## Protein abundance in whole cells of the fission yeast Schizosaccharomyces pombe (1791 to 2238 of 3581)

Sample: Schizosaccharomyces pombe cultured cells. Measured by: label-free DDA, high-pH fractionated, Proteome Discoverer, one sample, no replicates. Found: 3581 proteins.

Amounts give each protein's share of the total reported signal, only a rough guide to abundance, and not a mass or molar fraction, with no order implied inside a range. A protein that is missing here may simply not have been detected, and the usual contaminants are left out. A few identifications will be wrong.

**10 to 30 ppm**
gene	description
aat1	Amino acid transporter 1
ain1	Alpha-actinin-like protein 1
alp14	Spindle pole body component alp14
amk2	5'-AMP-activated protein kinase subunit beta
apl5	AP-3 complex subunit delta
apm3	AP-3 complex subunit mu
atp14	ATP synthase subunit H, mitochondrial
atp18	ATP synthase subunit J, mitochondrial
atp19	ATP synthase subunit K, mitochondrial
ayr1	NADPH-dependent 1-acyldihydroxyacetone phosphate reductase
bet4	Geranylgeranyl transferase type-2 subunit alpha
bot1	Small ribosomal subunit protein mS45
brl2	E3 ubiquitin-protein ligase brl2
bzz1	Protein BZZ1
cao2	Copper amine oxidase-like protein cao2
cat1	Cationic amino acid transporter 1
cbp4	Assembly factor cbp4
cca1	tRNA nucleotidyltransferase cca1
cca2	tRNA nucleotidyltransferase cca2
ccq1	Coiled-coil quantitatively-enriched protein 1
ccs1	Superoxide dismutase 1 copper chaperone
cdc17	DNA ligase 1
cdc28	Pre-mRNA-splicing factor ATP-dependent RNA helicase-like protein cdc28
cds1	Serine/threonine-protein kinase cds1
clp1	mRNA cleavage and polyadenylation factor clp1
clr3	Histone deacetylase clr3
cmc2	COX assembly mitochondrial protein 2
cms1	Protein cms1
cns1	Hsp70/Hsp90 co-chaperone cns1
cnt6	Probable ribosylation factor GTPase-activating protein cnt6
cog6	Conserved oligomeric Golgi complex subunit 6
crb3	Pre-rRNA-processing protein crb3/ipi3
csx1	RNA-binding post-transcriptional regulator csx1
ctr6	Copper transport protein ctr6
cut11	Nuclear envelope protein ndc1
cut3	Structural maintenance of chromosomes protein 4
cwf11	Pre-mRNA-splicing factor cwf11
cwf14	Pre-mRNA-splicing factor cwf14
cwf3	Pre-mRNA-splicing factor cwf3
cwf4	Pre-mRNA-splicing factor cwf4
cwf5	Pre-mRNA-splicing factor cwf5
cwg2	Geranylgeranyl transferase type-1 subunit beta
dbp4	ATP-dependent RNA helicase dbp4
dea2	Adenine deaminase
dga1	Diacylglycerol O-acyltransferase 1
dlc2	Dynein light chain 1, cytoplasmic
dml1	Protein dml1
dnt1	Nucleolar protein dnt1
dom34	Protein dom34
dop1	Protein dop1
dph2	2-(3-amino-3-carboxypropyl)histidine synthase subunit 2
dsk1	Protein kinase dsk1
dus4	tRNA-dihydrouridine(20a/20b) synthase [NAD(P)+]
ecm29	Proteasome component ecm29
egt1	Ergothioneine biosynthesis protein 1
erg28	Ergosterol biosynthetic protein 28
erg8	Phosphomevalonate kinase
Ess1	UPF0587 protein C2D10.03c
exg3	Glucan 1,3-beta-glucosidase 3
fis1	Mitochondrial fission 1 protein
fit1	Acyl-coenzyme A diphosphatase fit1
fnx1	Multidrug resistance protein fnx1
frp1	Ferric reductase transmembrane component 1
ftp105	Ubp5-interacting protein ftp105
fzo1	Transmembrane GTPase fzo1
gal1	Galactokinase
gcd10	tRNA (adenine(58)-N(1))-methyltransferase non-catalytic subunit trm6
gdp1	Guanosine-diphosphatase
ggt1	Glutathione hydrolase proenzyme 1
gid7	GID complex subunit 7
gmh3	Alpha-1,2-galactosyltransferase gmh3
gos1	Protein transport protein gos1
gpa2	Guanine nucleotide-binding protein alpha-2 subunit
grx2	Glutaredoxin-2
gtr1	GTP-binding protein gtr1
gtr2	GTP-binding protein gtr2
hem3	Porphobilinogen deaminase
hse1	Class E vacuolar protein-sorting machinery protein hse1
hsf1	Heat shock factor protein
hsp9	Heat shock protein hsp9
iah1	Isoamyl acetate-hydrolyzing esterase
img1	Large ribosomal subunit protein bL19m
ini1	Pre-mRNA-splicing factor ini1
isd11	Protein isd11
isp7	Sexual differentiation process protein isp7
klp8	Kinesin-like protein 8
ksg1	Serine/threonine-protein kinase ksg1
lag1	Sphingosine N-acyltransferase lag1
lip5	Lipoyl synthase, mitochondrial
lnp1	Endoplasmic reticulum junction formation protein lunapark
lsm1	LSM1-LSM7 complex subunit lsm1
lsm3	LSM complex subunit lsm3
lvs1	Beige protein homolog 1
mak10	N-alpha-acetyltransferase 35, NatC auxiliary subunit
mak16	Protein mak16
mdl1	ATP-dependent permease MDL1, mitochondrial
med7	Mediator of RNA polymerase II transcription subunit 7
mis4	Sister chromatid cohesion protein mis4
mok13	Cell wall alpha-1,3-glucan synthase mok13
mon2	Protein MON2 homolog
mrp15	Large ribosomal subunit protein mL57
mrp4	Small ribosomal subunit protein uS2m
mrp49	Large ribosomal subunit protein mL61
mrpl1	Large ribosomal subunit protein uL1m
mrpl17	Large ribosomal subunit protein mL46
mrpl51	Large ribosomal subunit protein mL43
mrpl7	Large ribosomal subunit protein uL5m
mrpl8	Large ribosomal subunit protein bL17m
mrps28	Small ribosomal subunit protein uS15m
msa1	Multicopy suppressor of sporulation protein msa1
mtr3	Exosome complex component mtr3
mug190	Meiotically up-regulated gene 190 protein
mug191	Meiotically up-regulated gene 191 protein
mug31	Meiotically up-regulated gene 31 protein
mug71	Diphthine--ammonia ligase
mug72	Meiotically up-regulated gene 72 protein
myo51	Myosin-51
naa20	N-terminal acetyltransferase B complex catalytic subunit naa20
nam9	Small ribosomal subunit protein uS4m
nbp35	Cytosolic Fe-S cluster assembly factor nbp35
nup40	Nucleoporin nup40
nxt1	NTF2-related export protein 1
orb6	Serine/threonine-protein kinase orb6
ost2	Probable dolichyl-diphosphooligosaccharide--protein glycosyltransferase subunit ost2
oxa101	Mitochondrial inner membrane protein oxa1-1
P01127ups	Platelet-derived growth factor B chain (Chain 82-190)
P06396ups	Gelsolin (Chain 28-782)
P08263ups	Glutathione S-transferase A1 (Chain 2-222)
pan2	PAN2-PAN3 deadenylation complex catalytic subunit pan2
pap1	AP-1-like transcription factor
pbn1	Protein pbn1
pck1	Protein kinase C-like 1
pcp1	Spindle pole body protein pcp1
pep12	Syntaxin pep12
pep3	Vacuolar membrane protein pep3
pex14	Peroxisomal membrane protein pex14
pex16	Peroxisomal membrane protein PEX16
pi038	Deoxyribonuclease Tat-D
pi049	Putative methyltransferase SPBC8D2.16c
pi053	Probable transcriptional regulatory protein C8D2.12c
pkd2	TRP-like ion channel pkd2
pkp1	[Pyruvate dehydrogenase (acetyl-transferring)] kinase, mitochondrial
pmo25	Mo25-like protein
pol1	DNA polymerase alpha catalytic subunit
ppb1	Serine/threonine-protein phosphatase 2B catalytic subunit
ppk11	Serine/threonine-protein kinase ppk11
ppk14	Serine/threonine-protein kinase ppk14
ppk32	Protein kinase domain-containing protein ppk32
ppk38	Protein kinase domain-containing protein ppk38
ppm1	Leucine carboxyl methyltransferase 1
ppn1	Endopolyphosphatase
prp11	Pre-mRNA-processing ATP-dependent RNA helicase prp11
prp17	Pre-mRNA-processing factor 17
prr1	Transcription factor prr1
pst2	Paired amphipathic helix protein pst2
ptp4	CTP-dependent diacylglycerol kinase 1
pub2	E3 ubiquitin-protein ligase pub2
rad50	DNA repair protein rad50
rbp28	Pre-rRNA-processing protein pno1
rcd1	Cell differentiation protein rcd1
rdp1	Transcriptional activator protein rdp1
rds1	Protein rds1
rer1	Protein rer1
rfc1	Replication factor C subunit 1
rfc3	Replication factor C subunit 3
rga1	Rho-type GTPase-activating protein 1
rga4	Probable Rho-type GTPase-activating protein 4
rgf1	Rho1 guanine nucleotide exchange factor 1
rnh201	Ribonuclease H2 subunit A
rok1	ATP-dependent RNA helicase rok1
rpa34	DNA-directed RNA polymerase I subunit rpa34
rpb10	DNA-directed RNA polymerases I, II, and III subunit RPABC5
rpb3	DNA-directed RNA polymerase II subunit RPB3
rpb7	DNA-directed RNA polymerase II subunit rpb7
rpc82	DNA-directed RNA polymerase III subunit rpc3
rqc1	Ribosome quality control complex subunit 1
rqt2	RQC trigger complex helicase rqt2
rrp6	Exosome complex exonuclease rrp6
rrp8	25S rRNA (adenine(645)-N(1))-methyltransferase
rsc1	Chromatin structure-remodeling complex subunit rsc1
rsc4	Chromatin structure-remodeling complex subunit rsc4
rsc7	Chromatin structure-remodeling complex subunit rsc7
rsc9	Chromatin structure-remodeling complex subunit rsc9
rss1	Heterochromatin silencing protein rss1
sap61	Pre-mRNA-splicing factor sap61
sec10	Exocyst complex component sec10
sfh1	Chromatin structure-remodeling complex subunit sfh1
sft1	Protein transport protein sft1
shy1	Cytochrome oxidase assembly protein shy1
sim3	NASP-related protein sim3
sip5	Protein sip5
skb15	Shk1 kinase-binding protein 15
smb1	Small nuclear ribonucleoprotein-associated protein B
snx4	Sorting nexin-4
SPAC11E3.05	Uncharacterized RWD, RING finger and WD repeat-containing protein C11E3.05
SPAC12G12.09	Uncharacterized protein C12G12.09
SPAC12G12.11c	Uncharacterized protein C12G12.11c
SPAC12G12.12	Uncharacterized protein C12G12.12
SPAC13C5.04	Putative glutamine amidotransferase-like protein C13C5.04
SPAC17A2.02c	Uncharacterized TLC domain-containing protein C17A2.02c
SPAC17A5.13	GTP cyclohydrolase 1
SPAC17G6.11c	Uncharacterized beta-glucan synthesis-associated protein C17G6.11c
SPAC17H9.02	Uncharacterized helicase C17H9.02
SPAC19A8.11c	Uncharacterized protein C19A8.11c
SPAC19A8.14	Probable peptidyl-tRNA hydrolase 2
SPAC1D4.02c	Uncharacterized protein C1D4.02c
SPAC1F7.09c	Probable allantoicase
SPAC1F7.10	Uncharacterized protein C1F7.10
SPAC1F7.11c	Uncharacterized transcriptional regulatory protein C1F7.11c
SPAC227.05	Probable prefoldin subunit 4
SPAC227.12	Uncharacterized WD repeat-containing protein C227.12
SPAC227.14	Putative uridine kinase C227.14
SPAC22F3.15	Uncharacterized protein C22F3.15
SPAC25B8.07c	HIG1 domain-containing protein C25B8.07c, mitochondrial
SPAC25H1.08c	Uncharacterized WD repeat-containing protein C25H1.08c
SPAC2E11.08	Putative dipeptidyl aminopeptidase C2E11.08
SPAC2E1P5.01c	Endoplasmic reticulum mannosyl-oligosaccharide 1,2-alpha-mannosidase
SPAC2G11.09	Calcium permeable stress-gated cation channel 1
SPAC328.01c	Uncharacterized protein C328.01c
SPAC3A11.11c	Uncharacterized oxidoreductase C3A11.11c
SPAC4D7.04c	Dehydrodolichyl diphosphate synthase complex subunit SPAC4D7.04c
SPAC56E4.07	Uncharacterized N-acetyltransferase C56E4.07
SPAC5D6.04	Uncharacterized transporter C5D6.04
SPAC637.09	Uncharacterized exonuclease C637.09
SPAC6G10.03c	Probable cardiolipin-specific deacylase 1, mitochondrial
SPAC806.02c	Probable cytosolic Fe-S cluster assembly factor SPAC806.02c
SPAC823.11	Dihydrosphingosine 1-phosphate phosphatase C823.11
SPAC869.02c	Flavohemoprotein
SPAC9E9.15	Uncharacterized protein C9E9.15
SPAP8A3.06	Splicing factor U2AF 23 kDa subunit
SPAPB1A10.13	Uncharacterized protein PB1A10.13
SPAPB24D3.06c	UPF0613 protein PB24D3.06c
SPAPB24D3.08c	Zinc-type alcohol dehydrogenase-like protein PB24D3.08c
spb70	DNA polymerase alpha subunit B
SPBC119.09c	Uncharacterized protein C119.09c
SPBC11C11.10	tRNA pseudouridine synthase 4
SPBC1289.13c	Uncharacterized alpha-1,2-galactosyltransferase C1289.13c
SPBC13A2.03	Putative phosphatidate cytidylyltransferase
SPBC15C4.04c	Uncharacterized amino-acid permease C15C4.04c
SPBC1604.12	Uncharacterized protein C1604.12
SPBC1683.01	Putative inorganic phosphate transporter C1683.01
SPBC1683.03c	Uncharacterized MFS-type transporter C1683.03c
SPBC16A3.12c	Probable lipase C16A3.12c
SPBC1709.03	Uncharacterized endoplasmic reticulum membrane protein C1709.03
SPBC1778.03c	NAD-capped RNA hydrolase
SPBC17D11.03c	Peroxisomal protein 2
SPBC18E5.13	Probable translation initiation factor, mitochondrial
SPBC19C2.10	Uncharacterized protein C19C2.10
SPBC19F8.03c	ENTH domain-containing protein C19F8.03c
SPBC20F10.07	Uncharacterized membrane protein C20F10.07
SPBC216.01c	Uncharacterized protein C216.01c
SPBC216.04c	Uncharacterized protein C216.04c
SPBC21B10.07	Probable glycosidase C21B10.07
SPBC25B2.10	Universal stress protein A family protein C25B2.10
SPBC26H8.12	Putative holocytochrome-c synthase
SPBC28F2.08c	Putative ERAD-associated E3 ubiquitin-protein ligase component
SPBC29A10.17	Uncharacterized protein C29A10.17
SPBC29A3.07c	Splicing factor 3B subunit 6-like protein
SPBC2F12.03c	Uncharacterized serine-rich protein C2F12.03c
SPBC32H8.05	UPF0642 protein C32H8.05
SPBC409.19c	Metaxin-like protein C409.19c
SPBC428.10	Uncharacterized protein C428.10
SPBC530.05	Uncharacterized transcriptional regulatory protein C530.05
SPBC530.08	Uncharacterized transcriptional regulatory protein C530.08
SPBC660.15	Uncharacterized RNA-binding protein C660.15
SPBC776.07	Mitochondrial acidic protein mam33
SPBP4H10.18c	Uncharacterized protein P4H10.18c
SPBP8B7.17c	Putative hydroxymethylpyrimidine/phosphomethylpyrimidine kinase 1
SPBP8B7.18c	Putative hydroxymethylpyrimidine/phosphomethylpyrimidine kinase 2
SPBP8B7.29	Putative aminodeoxychorismate synthase
SPBP8B7.31	HAD-like hydrolase superfamily protein P8B7.31
SPBPB7E8.02	Uncharacterized protein PB7E8.02
spc25	Kinetochore protein spc25
SPCC126.11c	Uncharacterized RNA-binding protein C126.11c
SPCC1450.10c	Cytosolic Fe-S cluster assembly factor NAR1 homolog
SPCC14G10.02	Uncharacterized protein C14G10.02
SPCC1672.01	Probable histidinol-phosphatase
SPCC1739.06c	Probable uroporphyrinogen-III C-methyltransferase
SPCC1840.08c	Uncharacterized protein C1840.08c
SPCC24B10.04	Uncharacterized protein C24B10.04
SPCC24B10.10c	Uncharacterized AAA domain-containing protein C24B10.10c
SPCC24B10.16c	Uncharacterized protein C24B10.16c
SPCC2H8.02	Probable metabolite transporter C2H8.02
SPCC320.05	Probable sulfate permease C320.05
SPCC338.06c	Heat shock protein homolog C338.06c
SPCC338.12	Uncharacterized protein C338.12
SPCC4B3.03c	Uncharacterized protein C4B3.03c
SPCC4B3.06c	NAD(P)H-dependent FMN reductase C4B3.06c
SPCC4B3.18	Uncharacterized protein C4B3.18
SPCC550.03c	Putative ATP-dependent RNA helicase C550.03c
SPCC576.02	Uncharacterized protein C576.02
SPCC63.03	Uncharacterized J domain-containing protein C63.03
SPCC777.17c	Large ribosomal subunit protein bL9m
SPCC794.10	Probable UTP--glucose-1-phosphate uridylyltransferase
SPCC965.04c	ATP-dependent zinc metalloprotease YME1 homolog
SPCP25A2.03	Uncharacterized protein P25A2.03
spg1	Septum-promoting GTP-binding protein 1
spp1	DNA primase small subunit
srp14	Signal recognition particle subunit srp14
ssr4	SWI/SNF and RSC complexes subunit ssr4
svf2	Survival factor 2
syj1	Inositol-1,4,5-trisphosphate 5-phosphatase 1
tae1	Alpha N-terminal protein methyltransferase 1
taf1	Taz1-interacting factor 1
taf11	Transcription initiation factor TFIID subunit 11
taf2	Transcription initiation factor TFIID subunit 2
taf4	Transcription initiation factor TFIID subunit 4
taf7	Transcription initiation factor TFIID subunit 7
tah18	NADPH-dependent diflavin oxidoreductase 1
tea1	Tip elongation aberrant protein 1
tea3	Tip elongation aberrant protein 3
tel2	DNA replication checkpoint protein tel2
thi9	Thiamine transporter thi9
tho2	THO complex subunit 2
tlg1	t-SNARE affecting a late Golgi compartment protein 1
tlg2	t-SNARE affecting a late Golgi compartment protein 2
trl1	tRNA ligase 1
trm10	tRNA (guanine(9)-N1)-methyltransferase
trm5	tRNA (guanine(37)-N(1))-methyltransferase
trm82	tRNA (guanine-N(7)-)-methyltransferase non-catalytic subunit trm82
trs31	Transport protein particle subunit trs31
trz1	Ribonuclease Z 1
tsn1	Translin-1
tsr2	Pre-rRNA-processing protein tsr2
uap1	Probable UDP-N-acetylglucosamine pyrophosphorylase
ubc11	Ubiquitin-conjugating enzyme E2-20 kDa
ubc12	NEDD8-conjugating enzyme ubc12
ubc15	Ubiquitin-conjugating enzyme E2 15
uch1	Probable ubiquitin carboxyl-terminal hydrolase 1
ucp7	UBA domain-containing protein 7
ung1	Uracil-DNA glycosylase
urb2	Probable nucleolar pre-ribosomal-associated protein 2
usp102	U1 small nuclear ribonucleoprotein usp102
usp108	U1 snRNP-associated protein usp108
utp11	Probable U3 small nucleolar RNA-associated protein 11
utp6	U3 small nucleolar RNA-associated protein 6
vcx1	Vacuolar calcium ion transporter
vma11	V-type proton ATPase subunit c'
vms1	tRNA endonuclease vms1
vps11	E3 ubiquitin-protein ligase pep5
vps16	Probable vacuolar protein sorting-associated protein 16 homolog
vps24	Vacuolar protein sorting-associated protein 24
vps33	Vacuolar protein sorting-associated protein 33
vps4	Suppressor protein of bem1/bed5 double mutants
vps66	Putative lysophosphatidic acid:oleoyl-CoA acyltransferase
yaf9	Protein AF-9 homolog
yip5	Protein YIP5
zng1	Zinc-regulated GTPase metalloprotein activator 1

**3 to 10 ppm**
gene	description
alg13	UDP-N-acetylglucosamine transferase subunit alg13
alp31	Tubulin-specific chaperone A
are1	Probable sterol O-acyltransferase 1
blt1	Mitosis inducer protein blt1
bun62	UBP9-binding protein bun62
cbh1	CENP-B homolog protein 1
cdc5	Pre-mRNA-splicing factor cdc5
coq4	Ubiquinone biosynthesis protein coq4, mitochondrial
dis1	Phosphoprotein p93
dsc2	DSC E3 ubiquitin ligase complex subunit 2
emc5	ER membrane protein complex subunit 5
eng2	Ascus wall glucan endo-1,3-beta-D-glucosidase
erh1	Enhancer of rudimentary homolog 1
ibp1	Dual specificity phosphatase ibp1
ksp1	Serine/threonine-protein kinase ksp1
lsd1	Lysine-specific histone demethylase 1
lsm5	LSM complex subunit lsm5
met8	Siroheme biosynthesis protein met8
mip1	Target of rapamycin complex 1 subunit mip1
mrp11	Large ribosomal subunit protein uL10m
mrpl24	Large ribosomal subunit protein bL28m
nak1	Serine/threonine-protein kinase nak1
nop10	H/ACA ribonucleoprotein complex subunit nop10
pik1	Phosphatidylinositol 4-kinase pik1
plb4	Probable lysophospholipase 4
pop3	Target of rapamycin complex subunit wat1
ppk3	Protein kinase domain-containing protein ppk3
ppk30	Serine/threonine-protein kinase ppk30
prh1	Probable ATP-dependent RNA helicase prh1
prp22	Pre-mRNA-splicing factor ATP-dependent RNA helicase prp22
prp45	Pre-mRNA-processing protein 45
psd3	Phosphatidylserine decarboxylase proenzyme 3
ptc4	Protein phosphatase 2C homolog 4
rba50	RNA polymerase II-associated protein rba50
rev3	DNA polymerase zeta catalytic subunit
rho4	GTP-binding protein rho4
rml2	Large ribosomal subunit protein uL2m
rng3	Ring assembly protein 3
rpc37	DNA-directed RNA polymerase III subunit rpc5
rrf1	Putative ribosomal recycling factor, mitochondrial
rsm18	Small ribosomal subunit protein bS18m
sap114	Pre-mRNA-splicing factor sap114
sec11	Signal peptidase complex catalytic subunit sec11
sec5	Exocyst complex component sec5
sec8	Exocyst complex component sec8
sif1	Sad1-interacting factor 1
sir2	NAD-dependent histone deacetylase sir2
sls1	Mitochondrial translation factor sls1
snf22	SWI/SNF chromatin-remodeling complex subunit snf22
SPAC1071.09c	Uncharacterized J domain-containing protein SPAC1071.09c
SPAC12G12.01c	Uncharacterized WD repeat-containing protein C12G12.01c
SPAC16A10.02	Putative RNA polymerase II transcriptional coactivator
SPAC1F12.04c	Uncharacterized protein C1F12.04c
SPAC222.13c	Probable 6-phosphofructo-2-kinase C222.13c
SPAC22G7.10	Pre-mRNA polyadenylation factor fip1
SPAC22H10.08	UPF0652 protein C22H10.08
SPAC25B8.08	Dilute domain-containing protein SPAC25B8.08
SPAC57A10.07	Uncharacterized protein C57A10.07
SPAC607.06c	Putative zinc metalloproteinase C607.06c
SPAC630.12	Uncharacterized protein C630.12
SPAC644.16	Uncharacterized RNA-binding protein C644.16
SPAC824.09c	Uncharacterized protein C824.09c
SPAC8E11.04c	Acyl-protein thioesterase 1
SPBC13E7.07	Uncharacterized protein C13E7.07
SPBC146.08c	S1-like domain-containing protein C146.08c
SPBC15C4.02	ABC1 family protein MCP2 homolog
SPBC1604.06c	Uncharacterized protein C1604.06c
SPBC16H5.14c	Uncharacterized oxidoreductase C16H5.14c
SPBC1778.05c	Uncharacterized protein C1778.05c
SPBC3B8.08	Uncharacterized protein C3B8.8
SPBC3D6.06c	Ribose-phosphate pyrophosphokinase 5
SPBC530.07c	Uncharacterized protein C530.07c
SPBC725.05c	Uncharacterized pyrophosphatase/phosphodiesterase C725.05c
SPBC725.10	Translocator protein homolog
SPBP8B7.15c	Uncharacterized RING finger protein P8B7.15c
spc2	Signal peptidase complex subunit 2
SPCC1223.09	Uricase
SPCC1281.03c	ER membrane protein complex subunit 4
SPCC191.01	Uncharacterized protein C191.01
SPCC61.05	Uncharacterized membrane protein C61.05
SPCC613.01	Uncharacterized protein CC613.01
SPCC63.06	Uncharacterized WD repeat-containing protein C63.06
SPCC663.08c	Uncharacterized oxidoreductase C663.08c
SPCC970.06	Surfeit locus protein 4 homolog
spt4	Transcription elongation factor spt4
sry1	Serine racemase
ssb2	Replication factor A protein 2
ssp1	Serine/threonine-protein kinase ssp1
sst4	Vacuolar protein sorting-associated protein 27
stp1	Low molecular weight phosphotyrosine protein phosphatase
swr1	Helicase swr1
tam8	Uncharacterized protein tam8
tip41	Type 2A phosphatase activator tip41
tps2	Trehalose-phosphatase
tsf1	Elongation factor Ts, mitochondrial
tsr3	18S rRNA aminocarboxypropyltransferase
uap2	Splicing factor U2AF-associated protein 2
ubp3	Probable ubiquitin carboxyl-terminal hydrolase 3
ubx2	UBX domain-containing protein 2
zhf1	Zinc homeostasis factor 1